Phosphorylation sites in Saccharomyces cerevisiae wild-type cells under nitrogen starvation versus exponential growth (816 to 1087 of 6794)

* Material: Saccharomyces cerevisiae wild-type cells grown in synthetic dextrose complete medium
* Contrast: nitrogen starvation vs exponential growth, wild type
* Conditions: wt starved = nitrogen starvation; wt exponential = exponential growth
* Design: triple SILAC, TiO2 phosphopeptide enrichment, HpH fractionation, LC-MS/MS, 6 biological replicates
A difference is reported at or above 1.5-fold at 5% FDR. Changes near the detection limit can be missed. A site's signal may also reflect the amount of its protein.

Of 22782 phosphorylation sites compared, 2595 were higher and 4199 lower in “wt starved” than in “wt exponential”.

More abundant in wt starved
Gene	Site	Accession	Protein name	Fold change	Same direction in
ATG13	S531	Q06628	Autophagy-related protein 13	3.9x	4/4
ATG1	S384	P53104	Serine/threonine-protein kinase ATG1	3.9x	6/6
GLT1	S851	Q12680	Glutamate synthase [NADH]	3.9x	2/2
ARP8	S234	Q12386	Actin-like protein ARP8	3.9x	2/2
GPT2	T723	P36148	Glycerol-3-phosphate O-acyltransferase 2	3.9x	2/2
TIF4632	S485	P39936	Eukaryotic initiation factor 4F subunit p130	3.9x	6/6
BUD14	S376	P27637	Bud site selection protein 14	3.9x	5/5
ATG13	S496	Q06628	Autophagy-related protein 13	3.9x	2/2
YER079W	S41	P40052	Uncharacterized protein YER079W	3.9x	6/6
TAX4	S292	P47030	Protein TAX4	3.9x	5/5
HAL5	S277	P38970	Serine/threonine-protein kinase HAL5	3.8x	6/6
YMR196W	S1017	Q04336	Uncharacterized protein YMR196W	3.8x	6/6
SAC7	S460	P17121	GTPase-activating protein SAC7	3.8x	6/6
SEO1	T586	P39709	Probable transporter SEO1	3.8x	4/4
GIS4	S685	Q04233	Protein GIS4	3.8x	3/3
YPK1	S63	P12688	Serine/threonine-protein kinase YPK1	3.8x	6/6
PCL7	T11	P40186	PHO85 cyclin-7	3.8x	2/2
SKM1	S205	Q12469	Serine/threonine-protein kinase SKM1	3.8x	5/5
FCY2	S24	P17064	Purine-cytosine permease FCY2	3.8x	6/6
ATG1	S375	P53104	Serine/threonine-protein kinase ATG1	3.8x	6/6
URA2	S1885	P07259	Multifunctional protein URA2	3.8x	6/6
GCN4	S30	P03069	General control transcription factor GCN4	3.8x	3/3
GAL11	S785	P19659	Mediator of RNA polymerase II transcription subunit 15	3.8x	6/6
TIF4632	S484	P39936	Eukaryotic initiation factor 4F subunit p130	3.8x	4/4
LDB19	S110	Q12502	Protein LDB19	3.8x	6/6
MIG1	S218	P27705	Regulatory protein MIG1	3.8x	2/2
AZF1	S110	P41696	Transcription factor AZF1	3.7x	5/5
GCD2	S10	P12754	Translation initiation factor eIF2B subunit delta	3.7x	6/6
LDB19	T619	Q12502	Protein LDB19	3.7x	6/6
SRO9	T69	P25567	RNA-binding protein SRO9	3.7x	6/6
CHO2	T16	P05374	Phosphatidylethanolamine N-methyltransferase	3.7x	3/3
GAL11	S803	P19659	Mediator of RNA polymerase II transcription subunit 15	3.7x	6/6
TSL1	S161	P38427	Trehalose synthase complex regulatory subunit TSL1	3.7x	6/6
HIR2	T460	P32480	Protein HIR2	3.7x	6/6
SPO14	S144	P36126	Phospholipase D1	3.7x	6/6
YML020W	S78	Q03722	Uncharacterized protein YML020W	3.7x	2/2
SAT4	S155	P25333	Serine/threonine-protein kinase HAL4/SAT4	3.7x	5/5
ATG1	S508	P53104	Serine/threonine-protein kinase ATG1	3.7x	6/6
PCL7	S58	P40186	PHO85 cyclin-7	3.7x	6/6
WHI2	S378	P12611	Growth regulation protein	3.7x	3/3
ITC1	T1258	P53125	Imitation switch two complex protein 1	3.7x	4/4
HOS4	S768	P40480	Protein HOS4	3.7x	3/3
SPO14	S265	P36126	Phospholipase D1	3.7x	6/6
MTC1	S195	P47018	Maintenance of telomere capping protein 1	3.6x	6/6
ALE1	S610	Q08548	Lysophospholipid acyltransferase	3.6x	6/6
SOK2	S537 and/or S539	P53438	Protein SOK2	3.6x	5/5
YKT6	S182	P36015	Synaptobrevin homolog YKT6	3.6x	6/6
FAS2	S1735	P19097	Fatty acid synthase subunit alpha	3.6x	3/3
SRP101	S233	P32916	Signal recognition particle receptor subunit alpha homolog	3.6x	4/4
ATG1	T534	P53104	Serine/threonine-protein kinase ATG1	3.6x	4/4
GDH2	S482	P33327	NAD-specific glutamate dehydrogenase	3.6x	6/6
NUR1	S369	Q12066	Nuclear rim protein 1	3.6x	2/2
RLF2	S133	Q12495	Chromatin assembly factor 1 subunit A	3.6x	4/4
SIN3	T303	P22579	Transcriptional regulatory protein SIN3	3.6x	5/5
STE20	T339	Q03497	Serine/threonine-protein kinase STE20	3.6x	4/4
KSP1	S884	P38691	Serine/threonine-protein kinase KSP1	3.6x	6/6
NHA1	T447	Q99271	Na(+)/H(+) antiporter	3.6x	5/5
TDA7	S515	P53882	Topoisomerase I damage affected protein 7	3.6x	2/2
YBT1	S973	P32386	ATP-dependent bile acid permease	3.6x	5/5
YOX1	S58	P34161	Homeobox protein YOX1	3.6x	6/6
HAL5	S160	P38970	Serine/threonine-protein kinase HAL5	3.6x	6/6
REG1	S576	Q00816	Resistance to glucose repression protein 1	3.6x	6/6
SEG1	S870	Q04279	Eisosome protein SEG1	3.6x	6/6
HSP60	S5	P19882	Heat shock protein 60, mitochondrial	3.5x	4/4
PWP1	S62	P21304	Periodic tryptophan protein 1	3.5x	6/6
CUE4	S54	Q04201	CUE domain-containing protein CUE4	3.5x	2/2
TSL1	S135	P38427	Trehalose synthase complex regulatory subunit TSL1	3.5x	6/6
UBX7	T349	P38349	UBX domain-containing protein 7	3.5x	6/6
ATG9	S135	Q12142	Autophagy-related protein 9	3.5x	6/6
ECM21	S148	P38167	Protein ECM21	3.5x	2/2
TIF3	S300	P34167	Eukaryotic translation initiation factor 4B	3.5x	5/5
DCS2	S60	Q12123	Inactive diphosphatase DCS2	3.5x	2/2
YLR257W	S137	Q06146	Uncharacterized protein YLR257W	3.5x	6/6
ATG9	S969	Q12142	Autophagy-related protein 9	3.5x	6/6
WHI2	S380	P12611	Growth regulation protein	3.5x	4/4
CMP2	T31	P14747	Serine/threonine-protein phosphatase 2B catalytic subunit A2	3.5x	6/6
FCY21	S24	P40039	Purine-cytosine permease FCY21	3.5x	2/2
MUP1	S42	P50276	High-affinity methionine permease	3.5x	3/3
TEA1	T230	P47988	TY1 enhancer activator	3.5x	6/6
YGR035C	T8	P53222	Uncharacterized protein YGR035C	3.5x	5/5
VPS5	S29	Q92331	Vacuolar protein sorting-associated protein 5	3.5x	5/5
BAP3	T77	P41815	Valine amino-acid permease	3.5x	2/2
ATG1	T226	P53104	Serine/threonine-protein kinase ATG1	3.5x	3/3
SEC9	S338	P40357	Protein transport protein SEC9	3.5x	2/2
AVT1	S187	P47082	Vacuolar amino acid transporter 1	3.5x	6/6
UPF3	S55	P48412	Nonsense-mediated mRNA decay protein 3	3.4x	5/5
MKS1	S276	P34072	Negative regulator of RAS-cAMP pathway	3.4x	6/6
GCS1	T161	P35197	ADP-ribosylation factor GTPase-activating protein GCS1	3.4x	6/6
CHD1	T482	P32657	Chromo domain-containing protein 1	3.4x	4/4
CKB1	S10	P43639	Casein kinase II subunit beta	3.4x	6/6
RBA50	S80	Q04418	RNA polymerase II-associated protein RBA50	3.4x	5/5
YLR152C	T181 and/or S185	P54072	Uncharacterized transporter YLR152C	3.4x	5/5
GPR1	S390	Q12361	G protein-coupled receptor GPR1	3.4x	6/6
NTE1	S609	Q04958	Lysophospholipase NTE1	3.4x	3/3
INP52	S955	P50942	Polyphosphatidylinositol phosphatase INP52	3.4x	3/3
BUL1	T111	P48524	Ubiquitin ligase-binding protein BUL1	3.4x	6/6
MSS4	S111	P38994	Phosphatidylinositol 4-phosphate 5-kinase MSS4	3.4x	2/2
YDR239C	T163	Q03780	Uncharacterized protein YDR239C	3.4x	2/2
GNP1	S45	P48813	High-affinity glutamine permease	3.4x	6/6
YHK8	S39	P38776	Probable drug/proton antiporter YHK8	3.4x	4/4
ARP3	T390	P47117	Actin-related protein 3	3.4x	5/5
ITC1	S1256	P53125	Imitation switch two complex protein 1	3.4x	5/5
ECM21	S498	P38167	Protein ECM21	3.4x	6/6
EAP1	S387	P36041	Protein EAP1	3.4x	6/6
BAS1	S317	P22035	Myb-like DNA-binding protein BAS1	3.4x	6/6
MKS1	S140	P34072	Negative regulator of RAS-cAMP pathway	3.4x	2/2
AZF1	S191	P41696	Transcription factor AZF1	3.4x	5/5
PWP1	S266	P21304	Periodic tryptophan protein 1	3.4x	6/6
TSC11	S32	P40061	Target of rapamycin complex 2 subunit TSC11	3.4x	4/4
MET4	S307	P32389	Transcriptional activator of sulfur metabolism MET4	3.4x	6/6
TAT2	S8	P38967	Tryptophan permease	3.3x	2/2
ITC1	T1255	P53125	Imitation switch two complex protein 1	3.3x	5/5
WHI2	T356	P12611	Growth regulation protein	3.3x	2/2
ATG1	S533	P53104	Serine/threonine-protein kinase ATG1	3.3x	6/6
ZRC1	S397	P20107	Vacuolar zinc transporter ZRC1	3.3x	4/4
YLR036C	S11	Q07986	Uncharacterized protein YLR036C	3.3x	5/5
AZF1	S61	P41696	Transcription factor AZF1	3.3x	6/6
WHI2	S343	P12611	Growth regulation protein	3.3x	5/5
TCO89	S258	Q08921	Target of rapamycin complex 1 subunit TCO89	3.3x	6/6
BUD3	S796	P25558	Bud site selection protein 3	3.3x	6/6
WHI3	S494	P34761	Protein WHI3	3.3x	3/3
VHC1	S1032	P38329	Vacuolar cation-chloride cotransporter 1	3.3x	3/3
YER079W	S30	P40052	Uncharacterized protein YER079W	3.3x	5/5
TIF4631	S896	P39935	Eukaryotic initiation factor 4F subunit p150	3.3x	6/6
DCS2	T64	Q12123	Inactive diphosphatase DCS2	3.3x	6/6
RSC2	S682	Q06488	Chromatin structure-remodeling complex subunit RSC2	3.3x	6/6
CMR1	S62	Q12510	DNA damage-binding protein CMR1	3.3x	4/4
GCS1	T146	P35197	ADP-ribosylation factor GTPase-activating protein GCS1	3.3x	2/2
STE20	S22	Q03497	Serine/threonine-protein kinase STE20	3.3x	2/2
PIB2	S377	P53191	Glutamine sensor PIB2	3.3x	6/6
ISW2	T1091	Q08773	ISWI chromatin-remodeling complex ATPase ISW2	3.3x	5/5
GCN20	T91	P43535	Protein GCN20	3.3x	3/3
YCT1	S501	Q12235	High affinity cysteine transporter	3.3x	4/4
RAS1	T197	P01119	Ras-like protein 1	3.3x	4/4
GIS1	T405	Q03833	Transcriptional activator/repressor GIS1	3.3x	6/6
BOI2	S682	P39969	BEM1-interacting protein 2	3.3x	6/6

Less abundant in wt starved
Gene	Site	Accession	Name	Fold change	Same direction in
NPR1	S260	P22211	Nitrogen permease reactivator protein	4.7x	6/6
NPR1	S249	P22211	Nitrogen permease reactivator protein	4.7x	6/6
NSR1	S129	P27476	Nuclear localization sequence-binding protein	4.7x	3/3
SBE22	S234	P38814	Protein SBE22	4.7x	5/5
YLR049C	S113	Q12110	Uncharacterized protein YLR049C	4.7x	2/2
ARO80	T796	Q04052	Transcriptional activator ARO80	4.7x	5/5
HRK1	S122	Q08732	Serine/threonine-protein kinase HRK1	4.7x	6/6
SBE22	S305	P38814	Protein SBE22	4.7x	6/6
MPP6	S34	P53725	M-phase phosphoprotein 6 homolog	4.7x	4/4
YSP2	T495	Q06681	Membrane-anchored lipid-binding protein YSP2	4.7x	6/6
FYV6	S78	P53913	Protein FYV6	4.7x	5/5
MIG1	S377	P27705	Regulatory protein MIG1	4.7x	6/6
MMR1	S83	Q06324	Mitochondrial MYO2 receptor-related protein 1	4.6x	4/4
MIL1	S1045	P43564	Probable lipase MIL1	4.6x	6/6
ADF1	S58	Q2V2Q1	Antisense of depressing factor protein 1	4.6x	6/6
NGR1	S463	P32831	Negative growth regulatory protein NGR1	4.6x	5/5
MSA1	S52	Q08471	G1-specific transcription factors activator MSA1	4.6x	5/5
RUD3	S468	Q12234	GRIP domain-containing protein RUD3	4.6x	6/6
MAM3	T617	Q12296	Protein MAM3	4.6x	6/6
NPR1	T305	P22211	Nitrogen permease reactivator protein	4.6x	6/6
MMR1	S76	Q06324	Mitochondrial MYO2 receptor-related protein 1	4.6x	6/6
MAK21	S818	Q12176	Ribosome biogenesis protein MAK21	4.6x	6/6
NPR1	S292	P22211	Nitrogen permease reactivator protein	4.6x	2/2
CWC27	T251	Q02770	Peptidyl-prolyl isomerase CWC27	4.6x	3/3
YJL016W	T25	P47072	Uncharacterized protein YJL016W	4.6x	6/6
PIN4	S189	P34217	RNA-binding protein PIN4	4.6x	5/5
DOT6	S431	P40059	Transcriptional regulatory protein DOT6	4.6x	4/4
PMA1	S14	P05030	Plasma membrane ATPase 1	4.6x	6/6
MDV1	S2	P47025	Mitochondrial division protein 1	4.6x	6/6
BCK1	T500	Q01389	Serine/threonine-protein kinase BCK1/SLK1/SSP31	4.6x	4/4
SRL3	T14	P36167	Protein SRL3	4.6x	6/6
MSG5	S134	P38590	Tyrosine-protein phosphatase MSG5	4.6x	6/6
CDC6	T7	P09119	Cell division control protein 6	4.5x	6/6
NNK1	S344	P36003	Nitrogen network kinase 1	4.5x	3/3
KSP1	S1014	P38691	Serine/threonine-protein kinase KSP1	4.5x	6/6
FAR1	T299	P21268	Cyclin-dependent kinase inhibitor FAR1	4.5x	2/2
DSE3	S87	Q08729	Protein DSE3	4.5x	5/5
LSO2	S8	Q3E772	Protein LSO2	4.5x	3/3
HXT1	S18	P32465	Low-affinity glucose transporter HXT1	4.5x	4/4
AHC1	S551	Q12433	Protein AHC1	4.5x	2/2
SRM1	S135	P21827	Guanine nucleotide exchange factor SRM1	4.5x	5/6
GVP36	S9	P40531	Protein GVP36	4.5x	3/3
AVO1	S596	Q08236	Target of rapamycin complex 2 subunit AVO1	4.5x	3/3
HEM1	S12	P09950	5-aminolevulinate synthase, mitochondrial	4.5x	3/3
TCO89	S512	Q08921	Target of rapamycin complex 1 subunit TCO89	4.5x	5/5
FAB1	S1712	P34756	1-phosphatidylinositol 3-phosphate 5-kinase FAB1	4.4x	5/5
SIP1	S604	P32578	SNF1 protein kinase subunit beta-1	4.4x	6/6
DSE3	S50	Q08729	Protein DSE3	4.4x	3/3
YOR062C	S153	P36025	Uncharacterized protein YOR062C	4.4x	6/6
SIC1	T33	P38634	Protein SIC1	4.4x	6/6
GLN3	S619	P18494	Nitrogen regulatory protein GLN3	4.4x	6/6
MKK1	S73	P32490	MAP kinase kinase MKK1/SSP32	4.4x	6/6
MLF3	S415	P32047	Protein MLF3	4.4x	3/3
ESL2	S139	P36168	EST/SMG-like protein 2	4.4x	5/5
PUF3	S86	Q07807	mRNA-binding protein PUF3	4.4x	6/6
DOT6	S249	P40059	Transcriptional regulatory protein DOT6	4.4x	4/4
XRS2	T675	P33301	DNA repair protein XRS2	4.4x	2/2
ECL1	S19	P48235	Extender of the chronological lifespan protein 1	4.4x	6/6
TPO2	T93	P53283	Polyamine transporter 2	4.3x	2/2
MGA2	S467	P40578	Protein MGA2	4.3x	6/6
KEL1	S494	P38853	Kelch repeat-containing protein 1	4.3x	6/6
KCC4	S825	P25389	Probable serine/threonine-protein kinase KCC4	4.3x	6/6
YNR061C	S192	P53747	Uncharacterized vacuolar membrane protein YNR061C	4.3x	2/2
TCO89	S387	Q08921	Target of rapamycin complex 1 subunit TCO89	4.3x	6/6
RCF2	S212	P53721	Respiratory supercomplex factor 2, mitochondrial	4.3x	3/3
LRE1	S356	P25579	Laminarase-resistance protein LRE1	4.3x	4/4
MSN2	S432	P33748	Zinc finger protein MSN2	4.3x	6/6
NGR1	S462	P32831	Negative growth regulatory protein NGR1	4.3x	3/3
YLR049C	S117	Q12110	Uncharacterized protein YLR049C	4.3x	6/6
SNU114	S65	P36048	Pre-mRNA-splicing factor SNU114	4.3x	4/4
ENT3	S11	P47160	Epsin-3	4.3x	6/6
PMD1	S1645	P32634	Negative regulator of sporulation PMD1	4.3x	6/6
PDS1	S135	P40316	Securin	4.3x	4/4
DSE1	S52	P40077	Protein DSE1	4.3x	6/6
SAK1	S737	P38990	SNF1-activating kinase 1	4.3x	4/4
TCO89	S774	Q08921	Target of rapamycin complex 1 subunit TCO89	4.3x	6/6
NPR1	S357	P22211	Nitrogen permease reactivator protein	4.3x	6/6
RTC1	S37	Q08281	Restriction of telomere capping protein 1	4.3x	6/6
SAT4	T68	P25333	Serine/threonine-protein kinase HAL4/SAT4	4.3x	5/5
FUS1	T281	P11710	Nuclear fusion protein FUS1	4.2x	2/2
HLR1	S246	Q04429	Protein HLR1	4.2x	2/2
ILV6	S26	P25605	Acetolactate synthase small subunit, mitochondrial	4.2x	6/6
MNR2	S117	P35724	Manganese resistance protein MNR2	4.2x	6/6
SFG1	S169	Q12507	Superficial pseudohyphal growth protein 1	4.2x	2/2
APL6	S698	P46682	AP-3 complex subunit beta	4.2x	6/6
ROD1	S623	Q02805	Protein ROD1	4.2x	5/5
CDC19	S404	P00549	Pyruvate kinase 1	4.2x	5/5
TRS120	S709	Q04183	Trafficking protein particle complex II-specific subunit 120	4.2x	3/3
HER1	S1082	Q12276	HMG2-induced ER-remodeling protein 1	4.2x	6/6
PMA1	S5	P05030	Plasma membrane ATPase 1	4.2x	5/5
RSC8	S543	P43609	Chromatin structure-remodeling complex protein RSC8	4.2x	4/4
MRC1	T179	P25588	Mediator of replication checkpoint protein 1	4.2x	2/2
AVT4	S183	P50944	Vacuolar amino acid transporter 4	4.2x	6/6
IFH1	S972	P39520	Protein IFH1	4.2x	2/2
NNK1	S149	P36003	Nitrogen network kinase 1	4.2x	6/6
YJR056C	S223	P47115	Uncharacterized protein YJR056C	4.2x	5/5
GCD1	S294	P09032	Translation initiation factor eIF2B subunit gamma	4.2x	2/2
AVT1	T181	P47082	Vacuolar amino acid transporter 1	4.2x	6/6
WSC2	S485	P53832	Cell wall integrity and stress response component 2	4.2x	3/3
TCO89	S102	Q08921	Target of rapamycin complex 1 subunit TCO89	4.2x	4/4
YAT2	S784	P40017	Carnitine O-acetyltransferase YAT2	4.2x	4/4
VHS2	T160	P40463	Protein VHS2	4.2x	6/6
PMA1	S6	P05030	Plasma membrane ATPase 1	4.2x	4/4
WHI3	S36	P34761	Protein WHI3	4.2x	6/6
PRP2	S81	P20095	Pre-mRNA-splicing factor ATP-dependent RNA helicase-like protein PRP2	4.2x	2/2
MSA1	S581	Q08471	G1-specific transcription factors activator MSA1	4.2x	2/2
BEM1	T26	P29366	Bud emergence protein 1	4.1x	6/6
GAT1	S288	P43574	Transcriptional regulatory protein GAT1	4.1x	5/5
TCO89	S722	Q08921	Target of rapamycin complex 1 subunit TCO89	4.1x	4/4
YOR1	T35	P53049	Oligomycin resistance ATP-dependent permease YOR1	4.1x	3/3
EAP1	S344	P36041	Protein EAP1	4.1x	6/6
GLO3	S216	P38682	ADP-ribosylation factor GTPase-activating protein GLO3	4.1x	6/6
DBF4	T457	P32325	DDK kinase regulatory subunit DBF4	4.1x	4/4
MIG1	T300	P27705	Regulatory protein MIG1	4.1x	2/2
TCO89	S141	Q08921	Target of rapamycin complex 1 subunit TCO89	4.1x	6/6
LST4	S547	P34239	Protein LST4	4.1x	6/6
TCO89	S386	Q08921	Target of rapamycin complex 1 subunit TCO89	4.1x	5/5
AVT1	S71	P47082	Vacuolar amino acid transporter 1	4.1x	6/6
MMR1	T12	Q06324	Mitochondrial MYO2 receptor-related protein 1	4.1x	6/6
HCM1	T479	P25364	Forkhead transcription factor HCM1	4.1x	6/6
RAD1	T575	P06777	DNA repair protein RAD1	4.1x	4/4
ACO1	S20	P19414	Aconitate hydratase, mitochondrial	4.1x	4/4
NRM1	S183	P53718	Transcription factor NRM1	4.1x	3/3
YNG2	S151	P38806	Chromatin modification-related protein YNG2	4.1x	6/6
TPO3	T48	Q06451	Polyamine transporter 3	4.1x	3/3
SCY1	S669	P53009	Protein kinase-like protein SCY1	4.1x	4/4
PIN4	S190	P34217	RNA-binding protein PIN4	4.1x	6/6
NEW1	T118	Q08972	[NU+] prion formation protein 1	4.1x	6/6
HLR1	S239	Q04429	Protein HLR1	4.1x	2/2
DSE3	T365	Q08729	Protein DSE3	4x	3/3
DUN1	S10	P39009	DNA damage response protein kinase DUN1	4x	6/6
FAB1	T1818	P34756	1-phosphatidylinositol 3-phosphate 5-kinase FAB1	4x	3/3
MRX5	S75	P47007	MIOREX complex component 5	4x	3/3
HSF1	S450	P10961	Heat shock transcription factor	4x	4/4
MAF1	S90	P41910	Repressor of RNA polymerase III transcription MAF1	4x	6/6
YMR181C	T2	Q03231	Uncharacterized protein YMR181C	4x	6/6